Equus caballus MECP2 – Methyl-CpG-binding protein 2

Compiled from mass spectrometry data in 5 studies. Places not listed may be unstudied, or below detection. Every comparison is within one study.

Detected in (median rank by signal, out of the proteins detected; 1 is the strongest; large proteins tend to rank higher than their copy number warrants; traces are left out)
- articular cartilage  #240 of 3000 (1 study)
- superficial digital flexor tendon  #410 of 4600 (1 study)
- common digital extensor tendon  #560 of 3800 (1 study)
- deep digital flexor tendon  #700 of 3900 (1 study)
- dental pulp  #360 of 880 (1 study)
- endometrium  #650 of 2000 (1 study)
- left atrium  #1200 of 4500 (1 study)
- right atrium  #1500 of 4800 (1 study)
- right ventricle  #1900 of 4600 (1 study)
- left ventricle  #2500 of 4500 (1 study)

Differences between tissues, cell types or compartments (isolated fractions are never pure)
- superficial digital flexor tendon vs common digital extensor tendon, in Equus caballus: 1.6-fold higher (n=19)